Serine/threonine-protein kinase Chk1 (Chek1) in Mus musculus

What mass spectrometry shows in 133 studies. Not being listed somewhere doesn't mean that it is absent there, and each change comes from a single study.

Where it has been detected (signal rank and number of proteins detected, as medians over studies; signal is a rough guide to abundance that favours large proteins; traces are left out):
- late 1-cell embryo [rank 770 of 5200 (2 studies, 620 to 920)]
- MII oocytes [rank 960 of 5200 (3 studies, 590 to 1200)]
- late 2-cell embryo [rank 1000 of 5200 (2 studies, 780 to 1300)]
- B16-F10 cells [rank 1400 of 7400 (1 study)]
- embryo [rank 1300 of 5400 (2 studies, 480 to 2200)]
- anterior presomitic mesoderm [rank 1800 of 7500 (1 study)]
- somites [rank 1800 of 7500 (1 study)]
- neural stem cells [rank 1600 of 6200 (2 studies, 1100 to 2100)]
- posterior presomitic mesoderm [rank 1800 of 7400 (1 study)]
- 1-cell embryo [rank 1100 of 2500 (1 study)]
- oocytes and preimplantation embryos [rank 1200 of 2600 (1 study)]
- head [rank 2100 of 5800 (1 study)]
- embryonic stem cells [rank 1900 of 5000 (23 studies, middle half 1700 to 2500)]
- blood progenitor cells [rank 2500 of 8300 (1 study)]
- 2-cell embryo [rank 1300 of 2200 (1 study)]
- retinal progenitor cells [rank 2000 of 4700 (1 study)]
- oocytes [rank 1900 of 3600 (4 studies, 1300 to 3600)]
- spermatogonia [rank 2500 of 5900 (2 studies, 2400 to 2500)]
- pluripotent stem cells [rank 2700 of 7000 (1 study)]
- lung adenocarcinoma cells [rank 2400 of 5500 (1 study)]
- γδT17 cells [rank 2500 of 6100 (1 study)]
- full-grown oocytes [rank 2000 of 3800 (2 studies, 1700 to 2300)]
- CGR8 cells [rank 2600 of 6000 (1 study)]
- gastruloids [rank 2400 of 5000 (1 study)]
- J774A.1 cells [rank 2600 of 5900 (1 study)]
- ML-1 cells [rank 2900 of 7000 (1 study)]
- activated CD4+ T cells [rank 2400 of 4600 (2 studies, 1800 to 3000)]
- B cells [rank 3100 of 7500 (1 study)]
- primary neurons [rank 3500 of 9200 (1 study)]
- preCFU-E bone marrow progenitors [rank 2400 of 4400 (1 study)]
- Ba/F3 cells [rank 2700 of 5300 (2 studies, 2600 to 2800)]
- pre-B cells [rank 2100 of 3100 (1 study)]
- spermatocytes [rank 3100 of 7000 (1 study)]
- CD8+ T cells [rank 3100 of 6800 (8 studies, middle half 2300 to 3600)]
- lung tumor [rank 2600 of 4400 (1 study)]
- NSC-34 cells [rank 3200 of 6300 (1 study)]
- lymph node T cells [rank 3400 of 7000 (1 study)]
- pancreatic cancer organoids [rank 2900 of 5100 (1 study)]
- embryo head [rank 3600 of 7400 (1 study)]
- mini-oocytes [rank 3300 of 6000 (1 study)]
- cytotoxic T cells [rank 3400 of 6600 (5 studies, 2900 to 4600)]
- BV-2 cells [rank 3400 of 6100 (2 studies, 3200 to 3500)]
- NIH-3T3 cells [rank 3600 of 6800 (3 studies, 1500 to 4300)]
- neuroblastoma tumor [rank 4000 of 8200 (2 studies, 3900 to 4100)]
- T cells [rank 3700 of 6800 (2 studies, 3400 to 4000)]
- hematopoietic progenitor cells [rank 3700 of 6600 (1 study)]
- CD4+ T cells [rank 3800 of 6900 (2 studies, 3500 to 4200)]
- MH22a cells [rank 3700 of 6300 (1 study)]
- embryonic fibroblasts [rank 4000 of 7300 (8 studies, middle half 3300 to 5200)]
- Th2 cells [rank 4000 of 7200 (2 studies)]
- N9 microglia [rank 3800 of 6300 (1 study)]
- hippocampus [rank 3900 of 6700 (1 study)]
- BMA3.1A7 cells [rank 3700 of 5500 (1 study)]
- hippocampal neurons [rank 4300 of 7300 (2 studies, 3400 to 5200)]
- IMG microglial cells [rank 4600 of 8300 (1 study)]
- bone marrow-derived macrophages [rank 4600 of 7800 (1 study)]
- Hepa 1-6 cells [rank 4600 of 7800 (1 study)]
- bone marrow inflammatory monocytes [rank 4300 of 6700 (1 study)]
- muscle stem cells [rank 4500 of 6900 (1 study)]
- immortalized bone marrow-derived macrophages [rank 4300 of 6300 (1 study)]
- testis [rank 5400 of 9600 (2 studies, 5300 to 5500)]
- spleen [rank 5100 of 8300 (2 studies, 3900 to 6200)]
- thymus [rank 5000 of 7900 (2 studies)]
- ovary [rank 5300 of 7900 (1 study)]
- thalamus [rank 5700 of 8800 (1 study)]

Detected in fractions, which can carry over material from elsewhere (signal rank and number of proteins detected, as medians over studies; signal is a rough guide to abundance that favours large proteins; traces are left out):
- embryonic stem cells, chromatin [rank 980 of 3500 (3 studies, 620 to 1300)]
- embryonic stem cells, nucleus [rank 1800 of 6700 (1 study)]

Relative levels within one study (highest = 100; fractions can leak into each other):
- late 1-cell embryo 100, MII oocytes 99, late 2-cell embryo 69, 4-cell embryo 55, down to blastocyst 29
- fractions of neural stem cells: whole 100, cytosol 55, nucleus 35

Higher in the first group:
- primary B cells from mouse lymph nodes, activated in culture; LPS + IL-4 stimulation vs naive: quantified only in LPS + IL-4 (n=3)
- primary B cells from mouse lymph nodes; activated vs naive: quantified only in Activated control (n=3)
- CD19+ B cells sorted from lymph nodes of adult C57BL/6 mice; LPS and IL-4 (24 h) vs naive: quantified only in LPS + IL-4 (n=3)
- B cells purified from lymph nodes of adult C57BL/6 mice; anti-CD40 (40 h) vs naive: quantified only in CD40 (n=3)
- B cells purified from lymph nodes of adult C57BL/6 mice; anti-CD40 + IL-4 (40 h) vs naive: quantified only in CD40 + IL-4 (n=3)
- B cells purified from lymph nodes of adult C57BL/6 mice; anti-IgM (40 h) vs naive: quantified only in IgM (n=3)
- B cells purified from lymph nodes of adult C57BL/6 mice; anti-IgM + anti-CD40 (40 h) vs naive: quantified only in IgM + CD40 (n=3); this study has 2 more such comparisons
- activated OT-1 CD8 T cells expanded in culture from mouse lymph nodes, fixed and sorted by cell cycle phase; late G1 (high phospho-Rb) vs G0/early G1 (low phospho-Rb): 1.7-fold (n=3)
- CD8+ T cells from wild-type mice; CD3/CD28 stimulation for 48 h vs not stimulated, Foxk1 knockout: quantified only in KO 48 h (n=4)
- immortalized bone-marrow-derived macrophages from mice; Pam3CSK4 priming then transfected Kdo2-lipid A vs untreated: quantified only in Primed + Kdo2 (n=3)
- immortalized bone-marrow-derived macrophages from mice; Pam3CSK4 priming then transfected lipid IVa vs untreated: quantified only in Primed + IVa (n=3)
- immortalized mouse macrophages with CRISPR MARCKS knockout; LPS (24 h) vs untreated, in MARCKS knockout cells: 2.8-fold (n=3)
- intestinal epithelial cells isolated from the colon of mice; wild-type Citrobacter rodentium infection vs uninfected: 1.5-fold (n=2)
- mouse kidney medullary (KM) cells; ethanol vs untreated, in Bbs4 knockout cells: quantified only in Bbs4 KO EtOH (n=3)
- oocytes isolated from mouse ovaries; postnatal day 5 vs day 2: 2.2-fold (n=6)
- oocytes isolated from mouse ovaries; postnatal day 15 vs day 10: 3.1-fold (n=6)

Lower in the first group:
- splenic B cells from Cd23-cre mice activated for 24 h on CD40L-expressing feeder cells with IL-4; Eif4a1 knockout vs wild type: 2.3-fold (n=3)
- splenic follicular B cells from mice, sorted and activated in culture with anti-IgM and IL-4 for 24 h; Myc knockout vs control: 3.2-fold (n=3)
- primary B cells from mouse lymph nodes, activated in culture; rapamycin vs no rapamycin, both with anti-IgM + anti-CD40 + IL-4: 2-fold (n=3)
- splenic CD23+ B cells from mice, purified and stimulated in vitro; TLR9 ligand added vs none, in wild-type B cells stimulated with anti-IgM and anti-CD40: 1.4-fold (n=4)
- splenic CD23+ B cells from mice, purified and stimulated in vitro; TLR9 ligand added vs none, in Rock1 knockout B cells stimulated with anti-IgM and anti-CD40: 1.5-fold (n=4)
- mouse Ba/F3 cells expressing FLT3-ITD with the insertion in the juxtamembrane domain; quizartinib (24 h) vs untreated: 3.4-fold (n=4)
- mouse Ba/F3 cells expressing FLT3-ITD with the insertion in the tyrosine kinase domain; quizartinib (24 h) vs untreated: 2.3-fold (n=4)
- subcellular fractions of mouse Ba/F3 cells expressing FLT3-ITD in the juxtamembrane domain; midostaurin (100 nM, 24 h) vs untreated: 5.1-fold (n=3)
- cultured Kras-driven mouse cancer cells (PMXS vector control line); 24 h starvation vs untreated: 1.3-fold (n=3)
- mouse embryonic fibroblasts and early iPSC colonies during reprogramming with Yamanaka factors; CYLD-deficient vs wild-type, day 3 of reprogramming: 3.5-fold (n=3)
- cultured early preimplantation embryos of mice; cycloheximide (12 h) vs untreated (12 h): 2.2-fold (n=2)
- mouse EPP2 pancreatic cancer cells with doxycycline-induced Cas9; Elp3 knockout vs control, both with 50 nM rapamycin: 1.6-fold (n=5)
- mouse EPP2 pancreatic cancer cells with doxycycline-induced Cas9; 50 nM rapamycin (40 h) vs DMSO in Ctu1 knockout cells: 2.1-fold (n=5)
- mouse EPP2 pancreatic cancer cells with doxycycline-induced Cas9; 50 nM rapamycin (40 h) vs DMSO in Elp3 knockout cells: 2-fold (n=5)
- mini-gut organoids grown from mouse Lgr5+ intestinal stem cells in Matrigel; differentiated enterocyte-like state (Wnt inhibition with IWP-2) vs crypt-like state (Wnt stimulation with CHIR99021): quantified only in crypt-like (n=3)
- mini-gut organoids grown in Matrigel from mouse Lgr5+ intestinal stem cells; differentiated (Wnt inhibition, IWP-2) vs crypt-like (Wnt stimulation, CHIR99021): quantified only in Crypt-like (n=3)
- J774.2 mouse macrophage cells; Mycobacterium tuberculosis infection (MOI 5, 24 h) vs uninfected: 2-fold (n=3)
- oocyte-like cells (mini-oocytes) induced in culture from mouse embryonic stem cells vs fully grown oocytes collected from ovaries of mice; 4F mini-oocytes (day 21) vs in vivo fully grown oocytes: 3.5-fold (n=3)
- oocyte-like cells (mini-oocytes) induced in culture from mouse embryonic stem cells vs fully grown oocytes collected from ovaries of mice; 8F mini-oocytes (day 21) vs in vivo fully grown oocytes: 3.3-fold (n=3)
- MutuDC dendritic cell line from mouse; CpG vs mock: 2.1-fold (n=3)
- RAW264.7-Dox-Cas9 mouse macrophage cells with Cas9 induced by doxycycline; LPS vs untreated, in ROSA control knockout cells: 1.9-fold (n=3)
- sorted male germ cells from mouse testis; zygotene vs leptotene spermatocytes: 2.1-fold (n=3)
- sorted male germ cells from mouse testis; early pachytene vs zygotene spermatocytes: 3.9-fold (n=3)
- spleen of C57BL/6J mice; 4 weeks vs 1 week of age: 2.2-fold (n=10)
- spleen of C57BL/6J mice; 8 weeks vs 4 weeks of age: 3-fold (n=10)
- splenic B cells from adult C57BL/6J mice; fluvastatin pre-treatment vs none, both LPS + IL-4 in cholesterol-free medium: 1.8-fold (n=4)
- in vitro-expanded IL-17-producing γδ T cells from mouse lymph nodes; IL-1β and IL-23 (psoriatic) vs IL-7 alone (homeostatic): 2-fold (n=12)

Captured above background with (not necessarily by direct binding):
- streptavidin pull-downs of EdU-labelled DNA-bound proteins from murine polyomavirus-infected C57 mouse embryonic fibroblasts; EdU pulse-chase (2 h) vs DMSO control with 2 h chase: quantified only in Chase EdU (n=5)
- streptavidin pull-downs from mouse embryonic stem cells stably expressing BirA* fusion proteins; BirA*-LSD1 pull-down vs BirA*-NLS, retinoic acid for 66 h: 2.3-fold (n=4)

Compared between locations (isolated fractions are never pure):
- mouse neural stem cells; nucleus vs whole cell input: 2.6-fold lower (n=4)
- Mus musculus; preCFU-E vs preMegE, both wild type: 2.7-fold higher (n=3)

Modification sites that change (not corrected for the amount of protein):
- S280 phosphorylation (O35280): ULK1/ULK2 double knockout mouse embryonic fibroblasts; HBSS starvation (1 h) vs fed DMEM, in ULK1-re-expressing cells: 3.7-fold lower (n=5)
- S280 phosphorylation (O35280): mouse embryonic stem cells (E14TG2a) differentiated towards epiblast-like cells; 5 min of epiblast-like cell induction vs untreated: 5.2-fold higher (n=4)
- S280 phosphorylation (O35280): mouse embryonic stem cells (E14TG2a) differentiated towards epiblast-like cells; 30 min of epiblast-like cell induction vs untreated: 5.3-fold higher (n=4)
- S280 phosphorylation (O35280): mouse embryonic stem cells (E14TG2a) differentiated towards epiblast-like cells; 72 h of epiblast-like cell induction vs untreated: 2.8-fold higher (n=4)
- S280 phosphorylation (O35280): Erk1-knockout, Erk2-null mouse embryonic stem cells expressing analogue-sensitive Erk2 Q103A and inducible cRAF-ErT2; 4OHT induction of cRAF-ErT2 (2 h) vs non-induced, both with DMSO: 2.2-fold higher (n=3)
- S280 phosphorylation (O35280): Erk1-knockout, Erk2-null mouse embryonic stem cells expressing analogue-sensitive Erk2 Q103A and inducible cRAF-ErT2; 1-NM-PP1 vs DMSO pretreatment, both with 4OHT induction: 2-fold lower (n=3)
- S280 phosphorylation (O35280): mouse NIH3T3 cell clones stably expressing human Erk1; day 3 vs day 1 after plating, Erk1 R84H: 2.1-fold lower (n=3)
- S284 phosphorylation (O35280): Erk1-knockout, Erk2-null mouse embryonic stem cells expressing analogue-sensitive Erk2 Q103A and inducible cRAF-ErT2; 4OHT induction of cRAF-ErT2 (2 h) vs non-induced, both with DMSO: 2.3-fold higher (n=3)
- S284 phosphorylation (O35280): Erk1-knockout, Erk2-null mouse embryonic stem cells expressing analogue-sensitive Erk2 Q103A and inducible cRAF-ErT2; 1-NM-PP1 vs DMSO pretreatment, both with 4OHT induction: 2.6-fold lower (n=3)
- S317 phosphorylation (G3UYB1): mouse embryonic stem cells grown in SILAC medium; cisplatin (5 µM, 4 h) vs untreated: 4.8-fold higher (n=6)
- S317 phosphorylation (UID18433): mouse IB10 embryonic stem cells; 1 Gy X-rays vs unirradiated, 5 min after irradiation: 1.6-fold higher (n=6)